**OsJ_09668 (Small ribosomal subunit protein uS2), Oryza sativa**

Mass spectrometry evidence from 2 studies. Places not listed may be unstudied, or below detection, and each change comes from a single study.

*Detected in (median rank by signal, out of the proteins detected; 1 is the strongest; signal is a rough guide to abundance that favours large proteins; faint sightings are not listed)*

seed — #98 of 6000 (1 study)
cultured cells — #92 of 1900 (1 study)

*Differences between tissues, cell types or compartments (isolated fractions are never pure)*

seed vs leaf — Oryza sativa — 2.7-fold higher (n=3)